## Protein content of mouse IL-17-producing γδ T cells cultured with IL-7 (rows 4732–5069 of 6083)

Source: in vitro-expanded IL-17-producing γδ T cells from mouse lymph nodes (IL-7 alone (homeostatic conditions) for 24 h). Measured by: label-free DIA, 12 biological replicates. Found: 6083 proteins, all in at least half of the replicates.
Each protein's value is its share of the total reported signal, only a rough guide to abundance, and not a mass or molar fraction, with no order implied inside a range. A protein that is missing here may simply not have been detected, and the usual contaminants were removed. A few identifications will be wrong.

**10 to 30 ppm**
gene,protein name
Aars2,"Alanine--tRNA ligase, mitochondrial"
Acad11,Acyl-CoA dehydrogenase family member 11
Acp2,Lysosomal acid phosphatase
Actr8,Actin-related protein 8
Adcy7,Adenylate cyclase type 7
Akr7a2,Aflatoxin B1 aldehyde reductase member 2
Alkbh3,Alpha-ketoglutarate-dependent dioxygenase alkB homolog 3
Ankib1,Ankyrin repeat and IBR domain-containing protein 1
Anks1a,Ankyrin repeat and SAM domain-containing protein 1A
Anln,Anillin
Ap5b1,AP-5 complex subunit beta-1
Arap2,"Arf-GAP with Rho-GAP domain, ANK repeat and PH domain-containing protein 2"
Arid4b,AT-rich interactive domain-containing protein 4B
Armc1,Armadillo repeat-containing protein 1
Armh3,Armadillo-like helical domain-containing protein 3
Armt1,Damage-control phosphatase ARMT1
Arnt,Aryl hydrocarbon receptor nuclear translocator
Arnt2,Aryl hydrocarbon receptor nuclear translocator 2
Arrdc1,Arrestin domain-containing protein 1
Asb3,Ankyrin repeat and SOCS box protein 3
Ascc1,Activating signal cointegrator 1 complex subunit 1
Atg12,Ubiquitin-like protein ATG12
Atp13a3,Polyamine-transporting ATPase 13A3
Atp9b,Probable phospholipid-transporting ATPase IIB
Atr,Serine/threonine-protein kinase ATR
B3glct,"Beta-1,3-glucosyltransferase"
B3GNT2,"N-acetyllactosaminide beta-1,3-N-acetylglucosaminyltransferase 2"
Bbc3,Bcl-2-binding component 3
Bcat1,"Branched-chain-amino-acid aminotransferase, cytosolic"
Bcs1l,Mitochondrial chaperone BCS1
Becn1,Beclin-1
Bloc1s2,Biogenesis of lysosome-related organelles complex 1 subunit 2
Borcs5,BLOC-1-related complex subunit 5
Caap1,Caspase activity and apoptosis inhibitor 1
Card19,Caspase recruitment domain-containing protein 19
Casc3,Protein CASC3
Ccdc50,Coiled-coil domain-containing protein 50
Ccdc69,Coiled-coil domain-containing protein 69
Ccdc86,Coiled-coil domain-containing protein 86
Ccdc88c,Protein Daple
Ccdc97,Coiled-coil domain-containing protein 97
Cd200r1,Cell surface glycoprotein CD200 receptor 1
Cdc20,Cell division cycle protein 20 homolog
Cdc27,Cell division cycle protein 27 homolog
Cdc42se1,CDC42 small effector protein 1
Cdk19,Cyclin-dependent kinase 19
Cdkn2aipnl,CDKN2AIP N-terminal-like protein
Cdkn2b,Cyclin-dependent kinase 4 inhibitor B
Cenph,Centromere protein H
Cep41,Centrosomal protein of 41 kDa
Cep43,Centrosomal protein 43
Champ1,Chromosome alignment-maintaining phosphoprotein 1
Chid1,Chitinase domain-containing protein 1
Chkb,Choline/ethanolamine kinase
Chst12,Carbohydrate sulfotransferase 12
Churc1,Protein Churchill
Cic,Protein capicua homolog
Ckap2,Cytoskeleton-associated protein 2
Coq6,"Ubiquinone biosynthesis monooxygenase COQ6, mitochondrial"
Cox7a2l,"Cytochrome c oxidase subunit 7A2-like, mitochondrial"
Cpn1,Carboxypeptidase N catalytic chain
Crip2,Cysteine-rich protein 2
Crispld2,Cysteine-rich secretory protein LCCL domain-containing 2
Ctdnep1,CTD nuclear envelope phosphatase 1
Ctif,CBP80/20-dependent translation initiation factor
Cuedc2,CUE domain-containing protein 2
Cux1,Protein CASP
Cyb5r4,Cytochrome b5 reductase 4
Dars2,"Aspartate--tRNA ligase, mitochondrial"
Dcun1d3,DCN1-like protein 3
Ddhd2,Triacylglycerol hydrolase DDHD2
Ddx49,Probable ATP-dependent RNA helicase DDX49
Dennd1b,DENN domain-containing protein 1B
Dgcr8,Microprocessor complex subunit DGCR8
Dgke,Diacylglycerol kinase epsilon
Dhx57,Putative ATP-dependent RNA helicase DHX57
Dipk2a,Divergent protein kinase domain 2A
Dmd,Dystrophin
Dmxl1,DmX-like protein 1
Dnaaf5,Dynein axonemal assembly factor 5
Dnajb5,DnaJ homolog subfamily B member 5
Dnajc24,DnaJ homolog subfamily C member 24
Dtd2,D-aminoacyl-tRNA deacylase 2
Ecm1,Extracellular matrix protein 1
Eif1ad,Probable RNA-binding protein EIF1AD
Elp4,Elongator complex protein 4
Elp6,Elongator complex protein 6
Ep300,Histone acetyltransferase p300
Espl1,Separin
F2r,Proteinase-activated receptor 1
Fam118b,Protein FAM118B
Fam91a1,Protein FAM91A1
Fastkd2,"FAST kinase domain-containing protein 2, mitochondrial"
Fbrs,Probable fibrosin-1
Fbxl20,F-box/LRR-repeat protein 20
Fbxo22,F-box only protein 22
Fbxo4,F-box only protein 4
Fcho2,F-BAR domain only protein 2
Fdx2,"Ferredoxin-2, mitochondrial"
Ferry3,FERRY endosomal RAB5 effector complex subunit 3
Filip1l,Filamin A-interacting protein 1-like
Foxo3,Forkhead box protein O3
Fuom,Fucose mutarotase
Fyttd1,UAP56-interacting factor
Gabpb2,GA-binding protein subunit beta-2
Ganc,Neutral alpha-glucosidase C
Gfer,FAD-linked sulfhydryl oxidase ALR
Ggact,Gamma-glutamylaminecyclotransferase
Golim4,Golgi integral membrane protein 4
Gpat3,Glycerol-3-phosphate acyltransferase 3
Gpatch1,G patch domain-containing protein 1
Gpatch11,G patch domain-containing protein 11
Gpn1,GPN-loop GTPase 1
Gpr171,G-protein coupled receptor 171
Gripap1,GRIP1-associated protein 1
Gspt2,Eukaryotic peptide chain release factor GTP-binding subunit ERF3B
Gtf3c2,General transcription factor 3C polypeptide 2
Gzma,Granzyme A
Hacl1,2-hydroxyacyl-CoA lyase 1
Hdac7,Histone deacetylase 7
Hid1,Protein HID1
Hint3,Adenosine 5'-monophosphoramidase HINT3
Hmg20b,SWI/SNF-related matrix-associated actin-dependent regulator of chromatin subfamily E member 1-related
Hook1,Protein Hook homolog 1
Hscb,Iron-sulfur cluster co-chaperone protein HscB
Ifi204,Interferon-activable protein 204
Ifit1,Antiviral innate immune response effector IFIT1
Ift25,Intraflagellar transport protein 25 homolog
Il17a,Interleukin-17A
Ilrun,Protein ILRUN
Impact,Protein IMPACT
Ino80b,INO80 complex subunit B
Isg15,Ubiquitin-like protein ISG15
Itfg1,T-cell immunomodulatory protein
Itga3,Integrin alpha-3
Itprid2,Protein ITPRID2
Jtb,Protein JTB
Kctd5,BTB/POZ domain-containing protein KCTD5
Kdm5b,Lysine-specific demethylase 5B
Kdm6a,Lysine-specific demethylase 6A
Kif14,Kinesin-like protein KIF14
Klhl9,Kelch-like protein 9
Kmt2b,Histone-lysine N-methyltransferase 2B
Kxd1,KxDL motif-containing protein 1
Lamtor5,Ragulator complex protein LAMTOR5
Lbh,Protein LBH
Ldlr,Low-density lipoprotein receptor
Lin9,Protein lin-9 homolog
Lipe,Hormone-sensitive lipase
Lmo4,LIM domain transcription factor LMO4
Lyrm4,LYR motif-containing protein 4
Map3k2,Mitogen-activated protein kinase kinase kinase 2
Mapre3,Microtubule-associated protein RP/EB family member 3
Mcam,Cell surface glycoprotein MUC18
Mccc1,"Methylcrotonoyl-CoA carboxylase subunit alpha, mitochondrial"
Mccc2,"Methylcrotonoyl-CoA carboxylase beta chain, mitochondrial"
Med17,Mediator of RNA polymerase II transcription subunit 17
Med30,Mediator of RNA polymerase II transcription subunit 30
Med4,Mediator of RNA polymerase II transcription subunit 4
Med6,Mediator of RNA polymerase II transcription subunit 6
Med8,Mediator of RNA polymerase II transcription subunit 8
Mfge8,Lactadherin
Mfn1,Mitofusin-1
Mfsd5,Molybdate-anion transporter
Mgst3,"Glutathione S-transferase 3, mitochondrial"
Mib1,E3 ubiquitin-protein ligase MIB1
Micall1,MICAL-like protein 1
Mindy1,Ubiquitin carboxyl-terminal hydrolase MINDY-1
Mink1,Misshapen-like kinase 1
Mipep,Mitochondrial intermediate peptidase
Mis12,Protein MIS12 homolog
Mis18a,Protein Mis18-alpha
Mknk1,MAP kinase-interacting serine/threonine-protein kinase 1
Mlkl,Mixed lineage kinase domain-like protein
Mrfap1,MORF4 family-associated protein 1
Mrpl10,Large ribosomal subunit protein uL10m
Mrps12,Small ribosomal subunit protein uS12m
Mtmr14,"Phosphatidylinositol-3,5-bisphosphate 3-phosphatase MTMR14"
Mtnd5,NADH-ubiquinone oxidoreductase chain 5
Nagpa,N-acetylglucosamine-1-phosphodiester alpha-N-acetylglucosaminidase
Ncdn,Neurochondrin
Ncoa2,Nuclear receptor coactivator 2
Ncoa6,Nuclear receptor coactivator 6
Ndufaf4,NADH dehydrogenase [ubiquinone] 1 alpha subcomplex assembly factor 4
Ndufs6,"NADH dehydrogenase [ubiquinone] iron-sulfur protein 6, mitochondrial"
Nfil3,Nuclear factor interleukin-3-regulated protein
Nkrf,NF-kappa-B-repressing factor
Noc4l,Nucleolar complex protein 4 homolog
Nr2c2,Nuclear receptor subfamily 2 group C member 2
Nt5e,5'-nucleotidase
Ofd1,Centriole and centriolar satellite protein OFD1
Ogfod1,Prolyl 3-hydroxylase OGFOD1
Ogfod3,2-oxoglutarate and iron-dependent oxygenase domain-containing protein 3
Orc1,Origin recognition complex subunit 1
Orc3,Origin recognition complex subunit 3
Orc5,Origin recognition complex subunit 5
P33monox,Putative monooxygenase p33MONOX
Pagr1a,PAXIP1-associated glutamate-rich protein 1A
Pbxip1,Pre-B-cell leukemia transcription factor-interacting protein 1
Pcm1,Pericentriolar material 1 protein
Pcmtd1,Protein-L-isoaspartate O-methyltransferase domain-containing protein 1
Pdp1,"[Pyruvate dehydrogenase [acetyl-transferring]]-phosphatase 1, mitochondrial"
Pelo,Protein pelota homolog
Pfn2,Profilin-2
Phf10,PHD finger protein 10
Phf2,Lysine-specific demethylase PHF2
Phkg2,"Phosphorylase b kinase gamma catalytic chain, liver/testis isoform"
Pigo,"GPI ethanolamine phosphate transferase 3, catalytic subunit"
Pikfyve,1-phosphatidylinositol 3-phosphate 5-kinase
Pim1,Serine/threonine-protein kinase pim-1
Pip5k1c,Phosphatidylinositol 4-phosphate 5-kinase type-1 gamma
Plcb3,"1-phosphatidylinositol 4,5-bisphosphate phosphodiesterase beta-3"
Plek,Pleckstrin
Plod3,Multifunctional procollagen lysine hydroxylase and glycosyltransferase LH3
Pmf1,Polyamine-modulated factor 1
Pmm1,Phosphomannomutase 1
Poglut1,Protein O-glucosyltransferase 1
Polr1e,DNA-directed RNA polymerase I subunit RPA49
Polr2i,DNA-directed RNA polymerase II subunit RPB9
Postn,Periostin
Ppp1r10,Serine/threonine-protein phosphatase 1 regulatory subunit 10
Prkd3,Serine/threonine-protein kinase D3
Prkrip1,PRKR-interacting protein 1
Prkx,cAMP-dependent protein kinase catalytic subunit PRKX
Psenen,Gamma-secretase subunit PEN-2
Psrc1,Proline/serine-rich coiled-coil protein 1
Ptpmt1,Phosphatidylglycerophosphatase and protein-tyrosine phosphatase 1
Ptprj,Receptor-type tyrosine-protein phosphatase eta
Pwwp3a,PWWP domain-containing DNA repair factor 3A
Qrsl1,"Glutamyl-tRNA(Gln) amidotransferase subunit A, mitochondrial"
Qsox1,Sulfhydryl oxidase 1
Qsox2,Sulfhydryl oxidase 2
Qtrt2,Queuine tRNA-ribosyltransferase accessory subunit 2
R3hcc1,R3H and coiled-coil domain-containing protein 1
Rab23,Ras-related protein Rab-23
Rab29,Ras-related protein Rab-7L1
Rab4a,Ras-related protein Rab-4A
Rad18,E3 ubiquitin-protein ligase RAD18
Ranbp10,Ran-binding protein 10
Rbks,Ribokinase
Rbm12b1,RNA-binding protein 12B-A
Rbm38,RNA-binding protein 38
Rida,2-iminobutanoate/2-iminopropanoate deaminase
Rimoc1,RAB7A-interacting MON1-CCZ1 complex subunit 1
Riox1,Ribosomal oxygenase 1
Rmdn2,Regulator of microtubule dynamics protein 2
Rnf7,RING-box protein 2
Rpp38,Ribonuclease P protein subunit p38
Rrp15,RRP15-like protein
Rtn4ip1,"NAD(P)H oxidoreductase RTN4IP1, mitochondrial"
Rybp,RING1 and YY1-binding protein
S1pr4,Sphingosine 1-phosphate receptor 4
Sap30,Histone deacetylase complex subunit SAP30
Sdad1,Protein SDA1 homolog
Setd1a,Histone-lysine N-methyltransferase SETD1A
Setdb1,Histone-lysine N-methyltransferase SETDB1
Sfr1,Swi5-dependent recombination DNA repair protein 1 homolog
Sipa1l1,Signal-induced proliferation-associated 1-like protein 1
Slain1,SLAIN motif-containing protein 1
Slc12a6,Solute carrier family 12 member 6
Slc30a1,Proton-coupled zinc antiporter SLC30A1
Slc35b3,Adenosine 3'-phospho 5'-phosphosulfate transporter 2
Slmap,Sarcolemmal membrane-associated protein
Smim7,Small integral membrane protein 7
Smpd1,Sphingomyelin phosphodiesterase
Smyd3,Histone-lysine N-methyltransferase SMYD3
Smyd5,Protein-lysine N-trimethyltransferase SMYD5
Snupn,Snurportin-1
Snx9,Sorting nexin-9
Sos1,Son of sevenless homolog 1
Sp1,Transcription factor Sp1
Sp2,Transcription factor Sp2
Spc25,Kinetochore protein Spc25
Spg11,Spatacsin
Spg7,Mitochondrial inner membrane m-AAA protease component paraplegin
Spout1,28S rRNA (uridine-N(3))-methyltransferase
Spty2d1,Protein SPT2 homolog
Srek1,Splicing regulatory glutamine/lysine-rich protein 1
Stxbp1,Syntaxin-binding protein 1
Sytl3,Synaptotagmin-like protein 3
Tamm41,"Phosphatidate cytidylyltransferase, mitochondrial"
Taok1,Serine/threonine-protein kinase TAO1
Tbc1d2b,TBC1 domain family member 2B
Tbp,TATA-box-binding protein
Tcf19,Transcription factor 19-like protein
Tdp1,Tyrosyl-DNA phosphodiesterase 1
Tdrd3,Tudor domain-containing protein 3
Terf1,Telomeric repeat-binding factor 1
Tfb1m,"Dimethyladenosine transferase 1, mitochondrial"
Thap11,THAP domain-containing protein 11
Tk2,"Thymidine kinase 2, mitochondrial"
Tm6sf1,Transmembrane 6 superfamily member 1
Tmc8,Transmembrane channel-like protein 8
Tmem106b,Transmembrane protein 106B
Tmem126b,"Complex I assembly factor TMEM126B, mitochondrial"
Tmem208,Transmembrane protein 208
Tmem63a,Mechanosensitive cation channel TMEM63A
Tmem68,DGAT1/2-independent enzyme synthesizing storage lipids
Tmub1,Transmembrane and ubiquitin-like domain-containing protein 1
Tnfrsf9,Tumor necrosis factor receptor superfamily member 9
Tnk2,Activated CDC42 kinase 1
Tnks1bp1,182 kDa tankyrase-1-binding protein
Tnrc6b,Trinucleotide repeat-containing gene 6B protein
Topors,E3 ubiquitin-protein ligase Topors
Tor3a,Torsin-3A
Tp53,Cellular tumor antigen p53
Trim36,E3 ubiquitin-protein ligase Trim36
Trim65,E3 ubiquitin-protein ligase TRIM65
Trmt1,tRNA (guanine(26)-N(2))-dimethyltransferase
Trmt11,tRNA (guanine(10)-N(2))-methyltransferase TRMT11
Tspan14,Tetraspanin-14
Tstd2,Thiosulfate sulfurtransferase/rhodanese-like domain-containing protein 2
Ttf1,Transcription termination factor 1
Txndc15,Thioredoxin domain-containing protein 15
Tyw5,tRNA wybutosine-synthesizing protein 5
Ubac1,Ubiquitin-associated domain-containing protein 1
Ubash3a,Ubiquitin-associated and SH3 domain-containing protein A
Ube2a,Ubiquitin-conjugating enzyme E2 A
Uckl1,Uridine-cytidine kinase-like 1
Unk,RING finger protein unkempt homolog
Uprt,Uracil phosphoribosyltransferase homolog
Uqcc2,Ubiquinol-cytochrome c reductase complex assembly factor 2
Usp8,Ubiquitin carboxyl-terminal hydrolase 8
Vhl,von Hippel-Lindau disease tumor suppressor
Wasl,Actin nucleation-promoting factor WASL
Wdr89,WD repeat-containing protein 89
Wiz,Protein Wiz
Zc3hav1l,Zinc finger CCCH-type antiviral protein 1-like
Zdhhc3,Palmitoyltransferase ZDHHC3
Zfand2b,AN1-type zinc finger protein 2B
Zfx,Zinc finger X-chromosomal protein
Zfyve16,Zinc finger FYVE domain-containing protein 16
Zfyve19,Abscission/NoCut checkpoint regulator
Zmat3,Zinc finger matrin-type protein 3
Znf143,Zinc finger protein 143
Znf654,Zinc finger protein 654
Znrd2,Protein ZNRD2
Zyg11b,Protein zyg-11 homolog B